Title: Globin family profile domain-containing protein (Hbe1l-ps1) in Rattus norvegicus

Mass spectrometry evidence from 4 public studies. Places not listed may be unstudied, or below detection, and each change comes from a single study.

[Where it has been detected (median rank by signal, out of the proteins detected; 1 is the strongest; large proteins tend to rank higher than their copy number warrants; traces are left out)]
  blood | no. 390 of 1400 (1 study)
  lung | no. 1800 of 7600 (2 studies, 1200 to 2300)

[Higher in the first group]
  angiotumoroids of primary rat breast tumor cells co-cultured with adipose-derived microvascular fragments in low-attachment culture vs spheroids of rat adipose-derived microvascular fragments grown in low-attachment culture; angiotumoroid (tumor cells plus microvascular fragments) vs microvascular fragment spheroid: 2.2x (n=4)
  lung tissue of rats; 3 h after oleic acid vs before treatment: 1.9x (n=3)

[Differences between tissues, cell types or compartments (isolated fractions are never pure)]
  Rattus norvegicus; lung vs kidney: 2.9x higher (n=4)